Translocon-associated protein subunit alpha (Ssr1) in Mus musculus [Q9CY50] (entries 1 to 232 of 465)

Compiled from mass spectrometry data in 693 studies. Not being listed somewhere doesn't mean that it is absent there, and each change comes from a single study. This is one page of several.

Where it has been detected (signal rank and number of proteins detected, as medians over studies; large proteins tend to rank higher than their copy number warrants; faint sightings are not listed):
* hepatoma cells: no. 110 of 8600 (1 study)
* femur: no. 120 of 6200 (1 study)
* pancreatic epithelial cells: no. 120 of 5400 (1 study)
* pelvis: no. 150 of 6100 (1 study)
* mast cells: no. 160 of 6600 (1 study)
* forearm bone: no. 160 of 6400 (1 study)
* pancreas: no. 150 of 4800 (4 studies, 54 to 1100)
* primary hepatocytes: no. 180 of 4900 (2 studies, 51 to 310)
* pancreatic cancer cells: no. 240 of 7100 (1 study)
* small intestine epithelium: no. 190 of 4200 (2 studies, 120 to 260)
* intestinal epithelial cells: no. 260 of 7300 (1 study)
* intestinal crypt (Paneth cell-enriched): no. 96 of 1000 (1 study)
* IMG microglial cells: no. 280 of 7700 (2 studies, 200 to 380)
* Paneth cells: no. 220 of 4600 (1 study)
* tendon: no. 200 of 3600 (1 study)
* fetal liver HSPCs: no. 200 of 3800 (1 study)
* calvaria: no. 230 of 4600 (1 study)
* cerebral microvessels: no. 170 of 2300 (1 study)
* J774A.1 cells: no. 210 of 3200 (2 studies, 68 to 360)
* hematopoietic progenitor cells: no. 320 of 6600 (1 study)
* forebrain excitatory neurons: no. 280 of 4700 (1 study)
* Paneth cells (Mus musculus with Salmonella enterica): no. 280 of 4600 (1 study)
* MIN6 cells: no. 380 of 8300 (1 study)
* MEF cells: no. 330 of 5100 (1 study)
* J774A.1 cells (Mus musculus with Mycobacterium smegmatis): no. 92 of 390 (1 study)
* stomach: no. 430 of 7700 (3 studies, 380 to 510)
* small intestine: no. 360 of 5200 (3 studies, 220 to 420)
* renal proximal tubule cells: no. 230 of 2000 (1 study)
* hepatocytes: no. 370 of 5300 (4 studies, 40 to 1000)
* macrophages: no. 390 of 5500 (2 studies, 230 to 540)
* leukemia stem cells: no. 410 of 6100 (2 studies, 400 to 420)
* GT1-7 cells: no. 330 of 3700 (1 study)
* γδT17 cells: no. 430 of 6100 (1 study)
* tenocytes: no. 430 of 6200 (1 study)
* C2C12 myotubes: no. 340 of 3800 (3 studies, 330 to 580)
* Hoxb8-derived neutrophils: no. 350 of 3900 (1 study)
* C2C12 cells: no. 460 of 6100 (2 studies, 450 to 470)
* jejunum: no. 450 of 5400 (3 studies, 380 to 710)
* muscle stem cells: no. 460 of 5900 (2 studies, 450 to 470)
* Hepa 1-6 cells: no. 480 of 6100 (2 studies, 120 to 850)
* large intestine: no. 550 of 7300 (1 study)
* cultured microglia: no. 550 of 7000 (1 study)
* peritoneal macrophages: no. 540 of 6800 (1 study)
* activated splenocytes: no. 470 of 5000 (1 study)
* granulosa cells: no. 380 of 3200 (1 study)
* gonadal white adipocytes: no. 590 of 7600 (1 study)
* Pfa1 embryonic fibroblasts: no. 300 of 1900 (1 study)
* paw skin: no. 570 of 6900 (2 studies, 450 to 700)
* submandibular gland: no. 450 of 3900 (1 study)
* lineage-negative bone marrow cells: no. 460 of 4000 (1 study)
* natural killer cells: no. 490 of 4600 (2 studies, 310 to 680)
* intestinal villus: no. 230 of 1000 (1 study)
* intestinal organoids: no. 500 of 4600 (3 studies, 270 to 830)
* cecal submucosal edema: no. 330 of 2100 (1 study)
* pluripotent stem cells: no. 620 of 7000 (1 study)
* calvarial osteoblasts: no. 520 of 4800 (1 study)
* RAW264.7 cells: no. 460 of 3800 (6 studies, 170 to 1300)
* Neuro-2a cells: no. 540 of 5200 (4 studies, 170 to 830)
* spinal cord macrophages: no. 690 of 8400 (1 study)
* RAW264.7 cells (Mus musculus with Streptococcus suis): no. 400 of 2800 (1 study)
* inhibitory forebrain neurons: no. 470 of 3800 (1 study)
* splenic red pulp macrophages: no. 620 of 6400 (1 study)
* superior mesenteric artery: no. 390 of 2400 (1 study)
* colon epithelium (Mus musculus with Citrobacter rodentium): no. 630 of 6300 (1 study)
* pancreatic islets: no. 590 of 5500 (7 studies, 230 to 990)
* adipose tissue: no. 660 of 6500 (1 study)
* BV-2 cells: no. 640 of 6000 (5 studies, 510 to 1600)
* microglia: no. 620 of 5600 (10 studies, middle half 320 to 870)
* intestine: no. 650 of 6000 (4 studies, 180 to 1400)
* gonadal white adipose tissue: no. 270 of 1000 (1 study)
* Hoxb8-derived macrophages: no. 600 of 5100 (2 studies, 580 to 620)
* liver-recruited macrophages: no. 580 of 4600 (1 study)
* epididymal white adipose tissue: no. 680 of 6200 (3 studies, 620 to 1600)
* lacrimal gland: no. 330 of 1500 (1 study)
* Hoxb8 progenitor cells: no. 600 of 4800 (1 study)
* sublingual gland: no. 570 of 3900 (1 study)
* thymus: no. 820 of 7800 (3 studies, 740 to 1500)
* colon epithelial cells: no. 640 of 4700 (5 studies, 470 to 1100)
* skin: no. 490 of 2600 (4 studies, 380 to 710)
* gastric epithelial cells: no. 640 of 4400 (1 study)
* embryonic fibroblasts: no. 670 of 4800 (26 studies, middle half 400 to 1700)
* bone marrow: no. 640 of 4400 (4 studies, 420 to 1600)
* cardiac outflow tract: no. 780 of 6200 (1 study)
* activated T cells: no. 480 of 2300 (1 study)
* BMA3.1A7 cells: no. 750 of 5500 (1 study)
* liver: no. 680 of 4500 (89 studies, middle half 420 to 1000)
* spermatocytes: no. 850 of 7000 (1 study)
* subcutaneous white adipose tissue: no. 800 of 6100 (3 studies, 620 to 1400)
* trachea: no. 370 of 1300 (1 study)
* hematopoietic stem cells: no. 750 of 5100 (2 studies, 570 to 920)
* cortical cultures (Mus musculus with Human alphaherpesvirus 1): no. 680 of 4100 (1 study)
* cytotoxic T cells: no. 860 of 6600 (5 studies, 710 to 1400)
* prostate: no. 610 of 3100 (2 studies, 430 to 790)
* lymph node fibroblastic reticular cells: no. 580 of 2800 (1 study)
* cortical neurons: no. 850 of 5800 (6 studies, 460 to 5900)
* gonadal adipose tissue: no. 910 of 6400 (1 study)
* peritoneal exudate cells: no. 790 of 4700 (1 study)
* proximal colon: no. 880 of 5900 (1 study)
* kidney glomerulus: no. 1100 of 8800 (1 study)
* periodontal ligament: no. 260 of 500 (1 study)
* brain endothelial cells: no. 710 of 3700 (6 studies, 260 to 1500)
* lung endothelial cells: no. 350 of 900 (1 study)
* spleen: no. 930 of 6300 (12 studies, middle half 500 to 1400)
* cortical astrocytes: no. 410 of 1200 (1 study)
* aorta: no. 770 of 4000 (4 studies, 520 to 930)
* cornea: no. 410 of 1100 (1 study)
* skeletal muscle endothelial cells: no. 350 of 810 (1 study)
* cortical cultures: no. 800 of 4200 (1 study)
* peritoneal mast cells: no. 840 of 4700 (1 study)
* thoracic aorta: no. 1100 of 7900 (1 study)
* AML cells: no. 930 of 5600 (1 study)
* heart endothelial cells: no. 360 of 820 (1 study)
* KP-1 cells: no. 770 of 3600 (1 study)
* primary myoblasts: no. 910 of 5000 (2 studies, 730 to 1100)
* kidney tubules: no. 1000 of 6100 (2 studies, 750 to 1200)
* intestinal dendritic cells: no. 320 of 580 (1 study)
* distal colon: no. 1000 of 6000 (1 study)
* CD8+ T cells: no. 1100 of 6500 (12 studies, middle half 680 to 1400)
* podocytes: no. 980 of 5500 (2 studies, 840 to 1100)
* muscle-tendon junction: no. 780 of 3400 (1 study)
* ileum: no. 530 of 1600 (3 studies, 350 to 880)
* colon: no. 770 of 3300 (12 studies, middle half 570 to 1100)
* Pfa1 cells: no. 860 of 4100 (1 study)
* dorsal root ganglion: no. 1300 of 8800 (2 studies, 700 to 1800)
* bone marrow-derived dendritic cells: no. 730 of 2900 (2 studies, 410 to 1100)
* skin fibroblasts: no. 1000 of 5400 (1 study)
* hippocampal neurons: no. 1200 of 7300 (2 studies, 600 to 1800)
* small cell lung cancer cells: no. 1100 of 5700 (1 study)
* cortical projection neurons: no. 530 of 1400 (1 study)
* pericytes: no. 1000 of 5000 (1 study)
* immortalized macrophages: no. 1000 of 4900 (1 study)
* MutuDC cells: no. 1200 of 6400 (1 study)
* back skin: no. 870 of 3600 (1 study)
* marginal zone B cells: no. 1000 of 4900 (1 study)
* splenic marginal zone B cells: no. 1000 of 4900 (1 study)
* KPK cells: no. 880 of 3700 (1 study)
* saliva: no. 770 of 2700 (1 study)
* forepaw: no. 870 of 3500 (1 study)
* colon enterocytes: no. 580 of 1500 (1 study)
* Y1 cells: no. 870 of 3400 (1 study)
* AML12 cells: no. 960 of 4100 (3 studies, 840 to 1200)
* lung fibroblasts: no. 1300 of 7100 (1 study)
* T-cell blasts: no. 980 of 4100 (1 study)
* pre-B cells: no. 860 of 3100 (1 study)
* bone marrow neutrophils: no. 950 of 3700 (4 studies, 470 to 1400)
* tibialis anterior muscle: no. 770 of 2500 (2 studies, 670 to 880)
* bone marrow-derived macrophages: no. 1000 of 4300 (12 studies, middle half 720 to 1300)
* CLU177 cells: no. 1000 of 4100 (1 study)
* NIH-3T3 cells: no. 1100 of 4900 (7 studies, 340 to 2300)
* spleen B cells: no. 1200 of 5900 (2 studies, 970 to 1400)
* skeletal muscle: no. 890 of 3200 (12 studies, middle half 610 to 1000)
* naive CD8+ T cells: no. 1100 of 4700 (2 studies, 1000 to 1100)
* aortic root: no. 780 of 2400 (1 study)
* CD4+ T cells: no. 1200 of 6100 (9 studies, middle half 940 to 2700)
* cortical GFP-negative cells: no. 1000 of 3900 (2 studies, 680 to 1300)
* preosteoclasts: no. 1200 of 5600 (1 study)
* Renca cells: no. 490 of 920 (1 study)
* lung: no. 1200 of 5700 (18 studies, middle half 800 to 1700)
* bEnd.3 cells: no. 1200 of 5300 (2 studies, 560 to 1800)
* hypothalamus: no. 1300 of 6300 (5 studies, 680 to 2100)
* Ba/F3 cells: no. 1200 of 4900 (3 studies, 1100 to 1200)
* bone marrow-derived macrophages (Mus musculus with Mycobacterium avium): no. 770 of 2100 (1 study)
* bone marrow stromal cells: no. 470 of 800 (1 study)
* immortalized bone marrow-derived macrophages: no. 1200 of 5100 (3 studies, 410 to 2900)
* glomerulus: no. 1100 of 4100 (4 studies, 130 to 3000)
* ovary: no. 1400 of 6900 (2 studies, 420 to 2400)
* sciatic nerve: no. 1400 of 6400 (5 studies, 580 to 2400)
* visceral adipose tissue: no. 1400 of 6300 (2 studies, 1100 to 1600)
* alveolar macrophages: no. 1100 of 4000 (1 study)
* reprogrammed hepatocytes: no. 1100 of 3800 (1 study)
* glomeruli: no. 1700 of 9700 (1 study)
* embryo: no. 1300 of 5400 (2 studies, 1100 to 1500)
* NCU10K cells: no. 1100 of 3600 (1 study)
* fibroblasts: no. 1400 of 6400 (2 studies, 1200 to 1600)
* colon absorptive progenitor cells: no. 720 of 1600 (1 study)
* testis: no. 1400 of 5900 (7 studies, 420 to 3300)
* somites: no. 1600 of 7500 (1 study)
* colon secretory progenitor cells: no. 610 of 1100 (1 study)
* forebrain: no. 1600 of 7600 (1 study)
* head: no. 1400 of 5800 (1 study)
* CT26 cells: no. 840 of 2100 (1 study)
* intestinal smooth muscle: no. 570 of 960 (1 study)
* lung adenocarcinoma cells: no. 1400 of 5500 (1 study)
* triceps brachii muscle: no. 820 of 2000 (1 study)
* cancer-associated fibroblasts: no. 1400 of 5500 (1 study)
* neuroblastoma tumor: no. 1700 of 8200 (2 studies, 690 to 2700)
* anterior presomitic mesoderm: no. 1600 of 7500 (1 study)
* ileum (Mus musculus with Schistosoma mansoni): no. 620 of 1100 (1 study)
* blood basophils: no. 1200 of 3700 (1 study)
* embryonic stem cells: no. 1400 of 5000 (23 studies, middle half 760 to 1800)
* tail tendon: no. 940 of 2300 (1 study)
* soleus muscle: no. 1400 of 4800 (5 studies, 510 to 2100)
* quadriceps muscle: no. 1100 of 3100 (3 studies, 580 to 1400)
* gastruloids: no. 1400 of 5000 (1 study)
* lung neutrophils: no. 1300 of 4200 (1 study)
* activated B cells: no. 1800 of 7800 (2 studies, 1100 to 2500)
* cerebellum: no. 1600 of 6300 (6 studies, 880 to 2200)
* hippocampal CA pyramidal cell layer: no. 1200 of 3800 (1 study)
* blood myeloid cells: no. 1600 of 6000 (1 study)
* brown adipose tissue: no. 1500 of 5000 (8 studies, middle half 1100 to 1800)
* bone marrow pro/pre-B cells: no. 1300 of 4200 (1 study)
* kidney: no. 1500 of 5100 (23 studies, middle half 1100 to 1900)
* bone marrow-derived dendritic cells (Mus musculus with Murine coronavirus): no. 1000 of 2600 (1 study)
* monocytic MDSCs: no. 900 of 1900 (1 study)
* blastocyst: no. 1400 of 4200 (3 studies, 1200 to 2000)
* 3T3-L1 adipocytes: no. 1100 of 3000 (1 study)
* bone marrow inflammatory monocytes: no. 1700 of 6700 (1 study)
* sperm: no. 1400 of 4200 (3 studies, 1100 to 2100)
* CGR8 cells: no. 1600 of 6000 (1 study)
* pulmonary artery smooth muscle cells: no. 1000 of 2200 (1 study)
* blood progenitor cells: no. 1900 of 8300 (1 study)
* LM3 cells: no. 1600 of 5800 (1 study)
* oocytes: no. 1300 of 3600 (5 studies, 800 to 2100)
* MPC3 cells: no. 1100 of 2500 (1 study)
* preMegE bone marrow progenitors: no. 1400 of 4200 (1 study)
* neural retina: no. 1700 of 6200 (2 studies, 1200 to 2200)
* spinal cord neural stem cells: no. 1600 of 5400 (1 study)
* osteoclasts: no. 1300 of 3400 (1 study)
* gastrocnemius muscle: no. 1300 of 3800 (4 studies, 1200 to 1500)
* cortical thymic epithelial cells: no. 1200 of 2900 (1 study)
* T cells: no. 1700 of 6100 (3 studies, 550 to 2200)
* preCFU-E bone marrow progenitors: no. 1500 of 4400 (1 study)
* astrocytes: no. 1800 of 6800 (2 studies, 490 to 3200)
* abscess interface (Mus musculus with Staphylococcus aureus): no. 1000 of 2200 (1 study)
* retina: no. 1500 of 4600 (6 studies, 1000 to 2000)
* colon crypt stem cells: no. 890 of 1600 (1 study)
* mIMCD3 cells: no. 1700 of 5400 (1 study)
* right ventricle: no. 1600 of 4900 (1 study)
* subcutaneous adipose tissue: no. 1800 of 6200 (2 studies, 1600 to 2000)
* MII oocytes: no. 1600 of 5200 (2 studies, 1400 to 1800)
* dentate gyrus granule cell layer: no. 1400 of 3700 (1 study)
* olfactory bulb: no. 1600 of 4800 (2 studies, 1400 to 1700)